Membrane-enriched insoluble fraction of Helicobacter pylori grown at neutral pH (rows 1–296 of 890)

Helicobacter pylori was cultured at pH 7 and lysed by sonication. After ultracentrifugation, the insoluble pellet, expected to be enriched in membrane proteins, was dissolved in RIPA detergent buffer. These neutral-pH cultures served as the reference in a study of acid responses controlled by the ArsRS two-component system.

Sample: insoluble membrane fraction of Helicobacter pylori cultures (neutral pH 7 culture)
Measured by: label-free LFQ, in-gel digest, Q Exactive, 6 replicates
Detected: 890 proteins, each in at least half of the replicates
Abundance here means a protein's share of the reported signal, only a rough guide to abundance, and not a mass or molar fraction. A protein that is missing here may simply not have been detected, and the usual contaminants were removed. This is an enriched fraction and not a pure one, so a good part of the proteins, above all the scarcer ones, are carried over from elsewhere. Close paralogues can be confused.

Gene or accession,Protein,Share (%),Detected in
HP0010,chaperone and heat shock protein (groEL) {Helicobacter pylori 26695},8.4,6/6
HP0875,catalase [1.11.1.6] {Helicobacter pylori 26695},5.8,6/6
HP0696,N-methylhydantoinase {Helicobacter pylori 26695},4.4,6/6
HP0072,urease beta subunit (urea amidohydrolase) (ureB) {Helicobacter pylori 26695},4.2,6/6
HP0695,hydantoin utilization protein A (hyuA) {Helicobacter pylori 26695},3.8,6/6
HP0073,"urease, alpha subunit (ureA) [3.5.1.5] {Helicobacter pylori 26695}",3.1,6/6
HP1205,translation elongation factor EF-Tu (tufB) {Helicobacter pylori 26695},1.8,6/6
HP0025,outer membrane protein (omp2) {Helicobacter pylori 26695},1.7,6/6
HP1198,"DNA-directed RNA polymerase, beta and beta subunit (rpoBC) {Helicobacter pylori 26695}",1.4,6/6
HP0570,aminopeptidase a-i (pepA) {Helicobacter pylori 26695},1.4,6/6
HP1512,iron-regulated outer membrane protein (frpB) {Helicobacter pylori 26695},1.3,6/6
HP1563,alkyl hydroperoxide reductase (tsaA) {Helicobacter pylori 26695},1.3,6/6
HP1177,outer membrane protein (omp27) {Helicobacter pylori 26695},1.2,6/6
HP1588,conserved hypothetical protein {Helicobacter pylori 26695},1.2,6/6
HP1134,"ATP synthase F1, subunit alpha (atpA) {Helicobacter pylori 26695}",1.1,6/6
HP0317,outer membrane protein (omp9) {Helicobacter pylori 26695},1.1,6/6
HP0887,vacuolating cytotoxin {Helicobacter pylori 26695},1,6/6
HP0512,glutamine synthetase (glnA) {Helicobacter pylori 26695},1,6/6
HP0192,"fumarate reductase, flavoprotein subunit (frdA) {Helicobacter pylori 26695}",0.98,6/6
HP0175,cell binding factor 2 {Helicobacter pylori 26695},0.81,6/6
HP1561,"iron(III) ABC transporter, periplasmic iron-binding protein (ceuE) {Helicobacter pylori 26695}",0.78,6/6
HP1316,ribosomal protein L2 (rplB) {Helicobacter pylori 26695},0.78,6/6
HP1132,"ATP synthase F1, subunit beta (atpD) {Helicobacter pylori 26695}",0.69,6/6
HP0486,hypothetical protein {Helicobacter pylori 26695},0.66,6/6
HP0547,cag pathogenicity island protein (cag26) {Helicobacter pylori 26695},0.63,6/6
HP1325,fumarase (fumC) {Helicobacter pylori 26695},0.62,6/6
HP0797,flagellar sheath adhesin hpaA {Helicobacter pylori 26695},0.62,6/6
HP1582,pyridoxal phosphate biosynthetic protein J (pdxJ) {Helicobacter pylori 26695},0.61,6/6
HP1118,gamma-glutamyltranspeptidase (ggt) [2.3.2.2] {Helicobacter pylori 26695},0.59,6/6
HP0779,aconitase B (acnB) [4.2.1.3] {Helicobacter pylori 26695},0.56,6/6
HP0026,citrate synthase (gltA) {Helicobacter pylori 26695},0.55,6/6
HP0795,trigger factor (tig) {Helicobacter pylori 26695},0.53,6/6
HP1172,"glutamine ABC transporter, periplasmic glutamine-binding protein (glnH) {Helicobacter pylori 26695}",0.52,6/6
HP1294,ribosomal protein S4 (rpsD) {Helicobacter pylori 26695},0.5,6/6
HP0099,methyl-accepting chemotaxis protein (tlpA) {Helicobacter pylori 26695},0.5,6/6
HP0086,conserved hypothetical protein {Helicobacter pylori 26695},0.49,6/6
HP0056,delta-1-pyrroline-5-carboxylate dehydrogenase {Helicobacter pylori 26695},0.49,6/6
HP0109,chaperone and heat shock protein 70 (dnaK) {Helicobacter pylori 26695},0.49,6/6
HP0399,ribosomal protein S1 (rpsA) {Helicobacter pylori 26695},0.48,6/6
HP0912,outer membrane protein (omp20) {Helicobacter pylori 26695},0.47,6/6
HP0913,outer membrane protein (omp21) {Helicobacter pylori 26695},0.46,6/6
HP0011,co-chaperone (groES) {Helicobacter pylori 26695},0.44,6/6
HP1469,outer membrane protein (omp31) {Helicobacter pylori 26695},0.44,6/6
HP0599,hemolysin secretion protein precursor (hylB) {Helicobacter pylori 26695},0.44,6/6
HP1313,ribosomal protein S3 (rpsC) {Helicobacter pylori 26695},0.44,6/6
HP0657,processing protease (ymxG) {Helicobacter pylori 26695},0.43,6/6
HP0589,"ferredoxin oxidoreductase, alpha subunit {Helicobacter pylori 26695}",0.43,6/6
HP0243,neutrophil activating protein (napA) (bacterioferriti) {Helicobacter pylori 26695},0.43,6/6
HP0649,aspartate ammonia-lyase (aspA) {Helicobacter pylori 26695},0.4,6/6
HP1562,"iron(III) ABC transporter, periplasmic iron-binding protein (ceuE) {Helicobacter pylori 26695}",0.4,6/6
HP1376,(3R)-hydroxymyristoyl-(acyl carrier protein) dehydratase (fabZ) {Helicobacter pylori 26695},0.4,6/6
HP0706,outer membrane protein (omp15) {Helicobacter pylori 26695},0.39,6/6
HP1304,ribosomal protein L6 (rplF) {Helicobacter pylori 26695},0.39,6/6
HP1318,ribosomal protein L4 (rplD) {Helicobacter pylori 26695},0.38,6/6
HP1012,protease (pqqE) {Helicobacter pylori 26695},0.38,6/6
HP1456,membrane-associated lipoprotein (lpp20) {Helicobacter pylori 26695},0.37,6/6
HP0027,isocitrate dehydrogenase (icd) [1.1.1.42] {Helicobacter pylori 26695},0.36,6/6
HP1496,general stress protein (ctc) {Helicobacter pylori 26695},0.36,6/6
HP1125,peptidoglycan associated lipoprotein precursor (omp18) {Helicobacter pylori 26695},0.35,6/6
HP1430,conserved hypothetical ATP-binding protein {Helicobacter pylori 26695},0.34,6/6
HP1246,ribosomal protein S6 (rpsF) {Helicobacter pylori 26695},0.34,6/6
HP1201,ribosomal protein L1 (rplA) {Helicobacter pylori 26695},0.34,6/6
HP0294,aliphatic amidase (aimE) {Helicobacter pylori 26695},0.34,6/6
HP0710,conserved hypothetical protein {Helicobacter pylori 26695},0.33,6/6
HP0210,chaperone and heat shock protein C62.5 (htpG) {Helicobacter pylori 26695},0.33,6/6
HP1195,translation elongation factor EF-G (fusA) {Helicobacter pylori 26695},0.32,6/6
HP0470,oligoendopeptidase F (pepF) {Helicobacter pylori 26695},0.32,6/6
HP0264,ATP-dependent protease binding subunit (clpB) {Helicobacter pylori 26695},0.31,6/6
HP1197,ribosomal protein S12 (rpsL) {Helicobacter pylori 26695},0.3,6/6
HP0318,conserved hypothetical protein {Helicobacter pylori 26695},0.3,6/6
HP0197,S-adenosylmethionine synthetase 2 (metX) {Helicobacter pylori 26695},0.3,6/6
HP0224,peptide methionine sulfoxide reductase (msrA) [1.8.4.6] {Helicobacter pylori 26695},0.3,6/6
HP1319,ribosomal protein L3 (rplC) {Helicobacter pylori 26695},0.3,6/6
HP1186,carbonic anhydrase {Helicobacter pylori 26695},0.29,6/6
HP1350,protease {Helicobacter pylori 26695},0.27,6/6
HP1554,ribosomal protein S2 (rpsB) {Helicobacter pylori 26695},0.26,6/6
HP0829,inosine-5-monophosphate dehydrogenase (guaB) {Helicobacter pylori 26695},0.26,6/6
HP1555,translation elongation factor EF-Ts (tsf) {Helicobacter pylori 26695},0.26,6/6
HP0485,catalase-like protein {Helicobacter pylori 26695},0.26,6/6
HP1501,outer membrane protein (omp32) {Helicobacter pylori 26695},0.26,6/6
HP1454,hypothetical protein {Helicobacter pylori 26695},0.25,6/6
HP1285,conserved hypothetical protein {Helicobacter pylori 26695},0.25,6/6
HP1342,outer membrane protein (omp29) {Helicobacter pylori 26695},0.25,6/6
HP1196,ribosomal protein S7 (rpsG) {Helicobacter pylori 26695},0.25,6/6
HP1019,serine protease (htrA) {Helicobacter pylori 26695},0.24,6/6
HP0127,outer membrane protein (omp4) {Helicobacter pylori 26695},0.24,6/6
HP0201,fatty acid-phospholipid synthesis protein (plsX) {Helicobacter pylori 26695},0.24,6/6
HP1286,conserved hypothetical secreted protein {Helicobacter pylori 26695},0.24,6/6
HP1045,acetyl-CoA synthetase (acoE) {Helicobacter pylori 26695},0.23,6/6
HP0550,transcription termination factor Rho (rho) {Helicobacter pylori 26695},0.23,6/6
HP0153,recombinase (recA) {Helicobacter pylori 26695},0.21,6/6
HP0097,hypothetical protein {Helicobacter pylori 26695},0.21,6/6
HP0145,"cytochrome c oxidase, monoheme subunit, membrane-bound (fixO) {Helicobacter pylori 26695}",0.21,6/6
HP1345,phosphoglycerate kinase {Helicobacter pylori 26695},0.21,6/6
HP1200,ribosomal protein L10 (rplJ) {Helicobacter pylori 26695},0.21,6/6
HP0084,ribosomal protein L13 (rplM) {Helicobacter pylori 26695},0.2,6/6
HP0590,"ferredoxin oxidoreductase, beta subunit {Helicobacter pylori 26695}",0.2,6/6
HP1293,"DNA-directed RNA polymerase, alpha subunit (rpoA) {Helicobacter pylori 26695}",0.2,6/6
HP0083,ribosomal protein S9 (rpsI) {Helicobacter pylori 26695},0.2,6/6
HP0626,tetrahydrodipicolinate N-succinyltransferase (dapD) {Helicobacter pylori 26695},0.19,6/6
HP0392,histidine kinase (cheA) {Helicobacter pylori 26695},0.18,6/6
HP1133,"ATP synthase F1, subunit gamma (atpG) {Helicobacter pylori 26695}",0.18,6/6
HP1243,outer membrane protein (omp28) {Helicobacter pylori 26695},0.18,6/6
HP0617,aspartyl-tRNA synthetase (aspS) [6.1.1.12] {Helicobacter pylori 26695},0.18,6/6
HP1266,"NADH-ubiquinone oxidoreductase, NQO3 subunit (NQO3) {Helicobacter pylori 26695}",0.17,6/6
HP0596,"lipoprotein, putative {Helicobacter pylori 26695}",0.17,6/6
HP0082,methyl-accepting chemotaxis transducer (tlpC) {Helicobacter pylori 26695},0.17,6/6
HP1110,"pyruvate ferredoxin oxidoreductase, alpha subunit {Helicobacter pylori 26695}",0.17,6/6
HP0231,hypothetical protein {Helicobacter pylori 26695},0.17,6/6
HP1564,outer membrane protein {Helicobacter pylori 26695},0.16,6/6
HP1310,ribosomal protein S17 (rpsQ) {Helicobacter pylori 26695},0.16,6/6
HP0298,"dipeptide ABC transporter, periplasmic dipeptide-binding protein (dppA) {Helicobacter pylori 26695}",0.16,6/6
HP0791,"cadmium-transporting ATPase, P-type (cadA) {Helicobacter pylori 26695}",0.16,6/6
HP1302,ribosomal protein S5 (rpsE) {Helicobacter pylori 26695},0.16,6/6
HP0896,outer membrane protein (omp19) {Helicobacter pylori 26695},0.16,6/6
HP1314,ribosomal protein L22 (rplV) {Helicobacter pylori 26695},0.16,6/6
HP0690,acetyl coenzyme A acetyltransferase (thiolase) (fadA) {Helicobacter pylori 26695},0.16,6/6
HP0605,hypothetical protein {Helicobacter pylori 26695},0.15,6/6
HP1301,ribosomal protein L15 (rplO) {Helicobacter pylori 26695},0.15,6/6
HP0390,adhesin-thiol peroxidase (tagD) {Helicobacter pylori 26695},0.15,6/6
HP0410,putative neuraminyllactose-binding hemagglutinin homolog (hpaA) {Helicobacter pylori 26695},0.15,6/6
HP1048,translation initiation factor IF-2 (infB) {Helicobacter pylori 26695},0.14,6/6
HP0786,preprotein translocase subunit (secA) {Helicobacter pylori 26695},0.14,6/6
HP0520,cag pathogenicity island protein (cag1) {Helicobacter pylori 26695},0.14,6/6
HP1312,ribosomal protein L16 (rplP) {Helicobacter pylori 26695},0.14,6/6
HP0191,"fumarate reductase, iron-sulfur subunit (frdB) {Helicobacter pylori 26695}",0.13,6/6
HP0104,"2,3-cyclic-nucleotide 2-phosphodiesterase (cpdB) {Helicobacter pylori 26695}",0.13,6/6
HP0220,synthesis of,0.13,6/6
HP0176,fructose-bisphosphate aldolase (tsr) {Helicobacter pylori 26695},0.13,6/6
HP0296,ribosomal protein L21 (rplU) {Helicobacter pylori 26695},0.13,6/6
HP0558,beta ketoacyl-acyl carrier protein synthase II (fabF) {Helicobacter pylori 26695},0.13,6/6
HP0680,ribonucleoside-diphosphate reductase 1 alpha subunit (nrdA) {Helicobacter pylori 26695},0.13,6/6
HP1147,ribosomal protein L19 (rpl1S) {Helicobacter pylori 26695},0.13,6/6
HP0954,oxygen-insensitive NAD(P)H nitroreductase {Helicobacter pylori 26695},0.13,6/6
HP1307,ribosomal protein L5 (rplE) {Helicobacter pylori 26695},0.13,6/6
HP0825,thioredoxin reductase (trxB) {Helicobacter pylori 26695},0.12,6/6
HP1069,cell division protein (ftsH) {Helicobacter pylori 26695},0.12,6/6
HP0121,phosphoenolpyruvate synthase (ppsA) {Helicobacter pylori 26695},0.12,6/6
HP0126,ribosomal protein L20 (rplT) {Helicobacter pylori 26695},0.12,6/6
HP0514,ribosomal protein L9 (rplI) {Helicobacter pylori 26695},0.12,6/6
HP0160,penicillin-binding protein 4 {Helicobacter pylori 26695},0.12,6/6
HP0527,cag pathogenicity island protein (cag7) {Helicobacter pylori 26695},0.12,6/6
HP1422,isoleucyl-tRNA synthetase (ileS) [6.1.1.5] {Helicobacter pylori 26695},0.12,6/6
HP0697,hypothetical protein {Helicobacter pylori 26695},0.12,6/6
HP1241,alanyl-tRNA synthetase (alaS) [6.1.1.7] {Helicobacter pylori 26695},0.12,6/6
HP0103,methyl-accepting chemotaxis protein (tlpB) {Helicobacter pylori 26695},0.11,6/6
HP0396,conserved hypothetical protein {Helicobacter pylori 26695},0.11,6/6
HP0686,iron(III) dicitrate transport protein (fecA) {Helicobacter pylori 26695},0.11,6/6
HP1379,ATP-dependent protease (lon) {Helicobacter pylori 26695},0.11,6/6
HP0130,hypothetical protein {Helicobacter pylori 26695},0.11,6/6
HP0247,"ATP-dependent RNA helicase, DEAD-box family (deaD) {Helicobacter pylori 26695}",0.11,6/6
HP1450,"inner membrane protein, 60 kDa (yidC) {Helicobacter pylori 26695}",0.11,6/6
HP1305,ribosomal protein S8 (rpsH) {Helicobacter pylori 26695},0.11,6/6
HP0562,ribosomal protein S21 (rpsU) {Helicobacter pylori 26695},0.11,6/6
HP0655,protective surface antigen D15 {Helicobacter pylori 26695},0.11,6/6
HP1098,conserved hypothetical secreted protein {Helicobacter pylori 26695},0.1,6/6
HP0397,phosphoglycerate dehydrogenase (serA) {Helicobacter pylori 26695},0.1,6/6
HP0088,RNA polymerase sigma-70 factor (rpoD) {Helicobacter pylori 26695},0.1,6/6
HP0402,"phenylalanyl-tRNA synthetase, beta subunit (pheT) [6.1.1.20] {Helicobacter pylori 26695}",0.1,6/6
HP0310,conserved hypothetical protein {Helicobacter pylori 26695},0.1,6/6
HP0221,nifU-like protein {Helicobacter pylori 26695},0.1,6/6
HP1295,ribosomal protein S11 (rpsK) {Helicobacter pylori 26695},0.1,6/6
HP0508,hypothetical protein {Helicobacter pylori 26695},0.1,6/6
HP0252,outer membrane protein (omp7) {Helicobacter pylori 26695},0.1,6/6
HP0671,outer membrane protein (omp14) {Helicobacter pylori 26695},0.1,6/6
HP0943,D-amino acid dehydrogenase (dadA) {Helicobacter pylori 26695},0.1,6/6
HP0185,hypothetical protein {Helicobacter pylori 26695},0.099,6/6
HP0606,membrane fusion protein (mtrC) {Helicobacter pylori 26695},0.099,6/6
HP0196,UDP-3-0-(3-hydroxymyristoyl) glucosamine N-acyltransferase (lpxD) {Helicobacter pylori 26695},0.098,6/6
HP0607,acriflavine resistance protein (acrB) {Helicobacter pylori 26695},0.097,6/6
HP1104,cinnamyl-alcohol dehydrogenase ELI3-2 (cad) {Helicobacter pylori 26695},0.097,6/6
HP1038,3-dehydroquinase type II (aroQ) {Helicobacter pylori 26695},0.095,6/6
HP1296,ribosomal protein S13 (rpsM) {Helicobacter pylori 26695},0.094,6/6
HP0380,glutamate dehydrogenase (gdhA) {Helicobacter pylori 26695},0.093,6/6
HP1244,ribosomal protein S18 (rpsR) {Helicobacter pylori 26695},0.092,6/6
HP0323,membrane bound endonuclease (nuc) {Helicobacter pylori 26695},0.091,6/6
HP1111,"pyruvate ferredoxin oxidoreductase, beta subunit {Helicobacter pylori 26695}",0.09,6/6
HP0248,conserved hypothetical protein {Helicobacter pylori 26695},0.086,6/6
HP0302,"dipeptide ABC transporter, ATP-binding protein (dppF) {Helicobacter pylori 26695}",0.083,6/6
HP0701,"DNA gyrase, sub A (gyrA) {Helicobacter pylori 26695}",0.082,6/6
HP0653,nonheme iron-containing ferritin (pfr) {Helicobacter pylori 26695},0.079,6/6
HP0183,serine hydroxymethyltransferase (glyA) {Helicobacter pylori 26695},0.079,6/6
HP0067,urease accessory protein (ureH) {Helicobacter pylori 26695},0.079,6/6
HP0721,hypothetical protein {Helicobacter pylori 26695},0.078,6/6
HP0301,"dipeptide ABC transporter, ATP-binding protein (dppD) {Helicobacter pylori 26695}",0.077,6/6
HP1399,arginase (rocF) {Helicobacter pylori 26695},0.076,6/6
HP0480,"GTP-binding protein, fusA-homolog (yihK) {Helicobacter pylori 26695}",0.076,6/6
HP1126,colicin tolerance-like protein (tolB) {Helicobacter pylori 26695},0.076,6/6
HP0305,hypothetical protein {Helicobacter pylori 26695},0.075,6/6
HP1400,iron(III) dicitrate transport protein (fecA) {Helicobacter pylori 26695},0.073,6/6
HP0958,hypothetical protein {Helicobacter pylori 26695},0.073,6/6
HP1303,ribosomal protein L18 (rplR) {Helicobacter pylori 26695},0.073,6/6
HP1037,conserved hypothetical protein {Helicobacter pylori 26695},0.073,6/6
HP1395,outer membrane protein (omp30) {Helicobacter pylori 26695},0.072,6/6
HP0919,carbamoyl-phosphate synthase (glutamine-hydrolysing) (pyrAb) {Helicobacter pylori 26695},0.072,6/6
HP0193,"fumarate reductase, cytochrome b subunit (frdC) {Helicobacter pylori 26695}",0.072,6/6
HP1152,signal recognition particle protein (ffh) {Helicobacter pylori 26695},0.072,6/6
HP1341,siderophore-mediated iron transport protein (tonB) {Helicobacter pylori 26695},0.071,6/6
HP0561,3-ketoacyl-acyl carrier protein reductase (fabG) {Helicobacter pylori 26695},0.07,6/6
HP0900,hydrogenase expression-formation protein (hypB) {Helicobacter pylori 26695},0.07,6/6
HP1173,hypothetical protein {Helicobacter pylori 26695},0.068,6/6
HP0068,urease accessory protein (ureG) {Helicobacter pylori 26695},0.067,6/6
HP0891,conserved hypothetical protein {Helicobacter pylori 26695},0.067,6/6
HP1263,"NADH-ubiquinone oxidoreductase, NQO4 subunit (NQO4) {Helicobacter pylori 26695}",0.066,6/6
HP0516,heat shock protein (hslU) ORF1 {Helicobacter pylori 26695},0.066,6/6
HP0098,threonine synthase (thrC) [4.2.99.2] {Helicobacter pylori 26695},0.066,6/6
HP1100,6-phosphogluconate dehydratase {Helicobacter pylori 26695},0.064,6/6
HP0859,ADP-L-glycero-D-mannoheptose-6-epimerase (rfaD) {Helicobacter pylori 26695},0.064,6/6
HP0389,superoxide dismutase (sodB) {Helicobacter pylori 26695},0.064,6/6
HP1315,ribosomal protein S19 (rpsS) {Helicobacter pylori 26695},0.063,6/6
HP0275,ATP-dependent nuclease (addB) {Helicobacter pylori 26695},0.063,6/6
HP0154,enolase (eno) {Helicobacter pylori 26695},0.063,6/6
HP1539,"ubiquinol cytochrome c oxidoreductase, cytochrome b subunit (fbcH) {Helicobacter pylori 26695}",0.063,6/6
HP0229,outer membrane protein (omp6) {Helicobacter pylori 26695},0.062,6/6
HP1213,polynucleotide phosphorylase (pnp) {Helicobacter pylori 26695},0.061,6/6
HP1168,carbon starvation protein (cstA) {Helicobacter pylori 26695},0.061,6/6
HP1011,dihydroorotate dehydrogenase (pyrD) {Helicobacter pylori 26695},0.061,6/6
HP0207,ATP-binding protein (mpr) {Helicobacter pylori 26695},0.06,6/6
HP0182,lysyl-tRNA synthetase (lysS) [6.1.1.6] {Helicobacter pylori 26695},0.06,6/6
HP0349,CTP synthetase (pyrG) [6.3.4.2] {Helicobacter pylori 26695},0.059,6/6
HP0466,conserved hypothetical protein {Helicobacter pylori 26695},0.059,6/6
HP1463,hypothetical protein {Helicobacter pylori 26695},0.059,6/6
HP1550,protein-export membrane protein (secD) {Helicobacter pylori 26695},0.059,6/6
HP1108,"pyruvate ferredoxin oxidoreductase, gamma subunit {Helicobacter pylori 26695}",0.058,6/6
HP1398,"L-alanine dehydrogenase, putative (ald) {Helicobacter pylori 26695}",0.057,6/6
HP1495,transaldolase (tal) {Helicobacter pylori 26695},0.057,6/6
HP0500,DNA polymerase III beta-subunit (dnaN) {Helicobacter pylori 26695},0.056,6/6
HP1547,leucyl-tRNA synthetase (leuS) [6.1.1.4] {Helicobacter pylori 26695},0.056,6/6
HP1461,cytochrome c551 peroxidase {Helicobacter pylori 26695},0.055,6/6
HP1385,"fructose-1,6-bisphosphatase {Helicobacter pylori 26695}",0.055,6/6
HP0978,cell division protein (ftsA) protein {Helicobacter pylori 26695},0.055,6/6
HP0871,CDP-diglyceride hydrolase (cdh) {Helicobacter pylori 26695},0.054,6/6
HP0417,methionyl-tRNA synthetase (metS) [6.1.1.10] {Helicobacter pylori 26695},0.054,6/6
HP0863,"lipoprotein, putative {Helicobacter pylori 26695}",0.054,6/6
HP0123,threonyl-tRNA synthetase (thrS) [6.1.1.3] {Helicobacter pylori 26695},0.054,6/6
HP1507,conserved hypothetical ATP-binding protein {Helicobacter pylori 26695},0.054,6/6
HP1374,ATP-dependent protease ATPase subunit (clpX) {Helicobacter pylori 26695},0.053,6/6
HP0358,hypothetical protein {Helicobacter pylori 26695},0.053,6/6
HP0977,conserved hypothetical secreted protein {Helicobacter pylori 26695},0.053,6/6
HP0658,"Glu-tRNA(Gln) amidotransferase, subunit B (gatB) {Helicobacter pylori 26695}",0.053,6/6
HP0501,"DNA gyrase, sub B (gyrB) {Helicobacter pylori 26695}",0.051,6/6
HP1190,histidyl-tRNA synthetase (hisS) [6.1.1.21] {Helicobacter pylori 26695},0.051,6/6
HP0322,poly E-rich protein {Helicobacter pylori 26695},0.051,6/6
HP0850,type I restriction enzyme M protein (hsdM) {Helicobacter pylori 26695},0.051,6/6
HP1056,hypothetical protein {Helicobacter pylori 26695},0.05,3/6
HP0370,biotin carboxylase (accC) {Helicobacter pylori 26695},0.05,6/6
HP0604,uroporphyrinogen decarboxylase (hemE) {Helicobacter pylori 26695},0.05,6/6
HP1014,7-alpha-hydroxysteroid dehydrogenase (hdhA) {Helicobacter pylori 26695},0.049,6/6
HP0076,ribosomal protein S20 (rpsT) {Helicobacter pylori 26695},0.049,6/6
HP0543,cag pathogenicity island protein (cag22) {Helicobacter pylori 26695},0.049,6/6
HP0554,hypothetical protein {Helicobacter pylori 26695},0.048,6/6
HP1077,nickel transport protein (nixA) {Helicobacter pylori 26695},0.048,6/6
HP1309,ribosomal protein L14 (rplN) {Helicobacter pylori 26695},0.048,6/6
HP0746,"lipoprotein, putative {Helicobacter pylori 26695}",0.048,6/6
HP0195,enoyl-(acyl-carrier-protein) reductase (NADH) (fabI) {Helicobacter pylori 26695},0.048,6/6
HP1135,"ATP synthase F1, subunit delta (atpH) {Helicobacter pylori 26695}",0.048,6/6
HP1578,LPS biosynthesis protein {Helicobacter pylori 26695},0.047,6/6
HP0096,phosphoglycerate dehydrogenase {Helicobacter pylori 26695},0.047,6/6
HP0591,"ferredoxin oxidoreductase, gamma subunit {Helicobacter pylori 26695}",0.047,6/6
HP1514,transcription termination factor NusA (nusA) {Helicobacter pylori 26695},0.047,6/6
HP0138,conserved hypothetical iron-sulfur protein {Helicobacter pylori 26695},0.047,6/6
HP1153,valyl-tRNA synthetase (valS) [6.1.1.9] {Helicobacter pylori 26695},0.047,6/6
HP0090,malonyl coenzyme A-acyl carrier protein transacylase (fabD) [2.3.1.39] {Helicobacter pylori 26695},0.047,6/6
HP0973,hypothetical protein {Helicobacter pylori 26695},0.047,6/6
HP1334,hypothetical protein {Helicobacter pylori 26695},0.047,6/6
HP0278,guanosine pentaphosphate phosphohydrolase (gppA) {Helicobacter pylori 26695},0.046,6/6
HP0003,3-deoxy-d-manno-octulosonic acid 8-phosphate synthetase (kdsA) {Helicobacter pylori 26695},0.046,6/6
HP1010,polyphosphate kinase (ppk) {Helicobacter pylori 26695},0.046,6/6
HP0518,conserved hypothetical secreted protein {Helicobacter pylori 26695},0.045,6/6
HP1202,ribosomal protein L11 (rplK) {Helicobacter pylori 26695},0.043,6/6
HP0144,"cytochrome c oxidase, heme b and copper-binding subunit, membrane-bound (fixN) {Helicobacter pylori 26695}",0.043,6/6
HP1193,"aldo-keto reductase, putative {Helicobacter pylori 26695}",0.043,6/6
HP1164,thioredoxin reductase (trxB) {Helicobacter pylori 26695},0.043,6/6
HP1445,biopolymer transport protein (exbB) {Helicobacter pylori 26695},0.043,6/6
HP1262,"NADH-ubiquinone oxidoreductase, NQO5 subunit (NQO5) {Helicobacter pylori 26695}",0.042,6/6
HP1320,ribosomal protein S10 (rpsJ) {Helicobacter pylori 26695},0.042,6/6
HP0492,"lipoprotein, putative {Helicobacter pylori 26695}",0.042,6/6
HP1151,ribosomal protein S16 (rpsP) {Helicobacter pylori 26695},0.042,6/6
HP0476,glutamyl-tRNA synthetase (gltX-1) [6.1.1.17] {Helicobacter pylori 26695},0.042,6/6
HP0638,outer membrane protein (omp13) {Helicobacter pylori 26695},0.042,6/6
HP0002,"6,7-dimethyl-8-ribityllumazine synthase (ribE) [6.3.3.-] {Helicobacter pylori 26695}",0.041,6/6
HP0330,ketol-acid reductoisomerase (ilvC) [1.1.1.86] {Helicobacter pylori 26695},0.041,6/6
HP0983,conserved hypothetical integral membrane protein {Helicobacter pylori 26695},0.041,6/6
HP0858,ADP-heptose synthase (rfaE) {Helicobacter pylori 26695},0.041,6/6
HP0354,"deoxyxylulose-5-phosphate synthase, putative (dxs) {Helicobacter pylori 26695}",0.041,6/6
HP0306,"glutamate-1-semialdehyde 2,1-aminomutase (hemL) {Helicobacter pylori 26695}",0.041,6/6
HP0804,"GTP cyclohydrolase II-3,4-dihydroxy-2-butanone 4-phosphate synthase (ribAB) [3.5.4.25] {Helicobacter pylori 26695}",0.041,6/6
HP0926,conserved hypothetical protein {Helicobacter pylori 26695},0.041,6/6
HP0824,thioredoxin (trxA) {Helicobacter pylori 26695},0.04,6/6
HP0576,signal peptidase I (lepB) [3.4.21.89] {Helicobacter pylori 26695},0.04,6/6
HP1237,carbamoyl-phosphate synthetase (pyrAa) {Helicobacter pylori 26695},0.04,6/6
HP1300,preprotein translocase subunit (secY) {Helicobacter pylori 26695},0.04,6/6
HP1317,ribosomal protein L23 (rplW) {Helicobacter pylori 26695},0.039,6/6
HP1103,glucokinase (glk) {Helicobacter pylori 26695},0.039,6/6
HP0421,type 1 capsular polysaccharide biosynthesis protein J (capJ) {Helicobacter pylori 26695},0.039,6/6
HP0709,conserved hypothetical protein {Helicobacter pylori 26695},0.039,6/6

This is a crude pellet fraction. Cytoplasmic proteins such as GroEL, EF-Tu and ribosomal proteins rank high alongside outer membrane proteins (Omp2, Omp27, FrpB), the vacuolating cytotoxin and the adhesin HpaA. Urease and catalase are also abundant here; in H. pylori both are known to associate with the bacterial surface.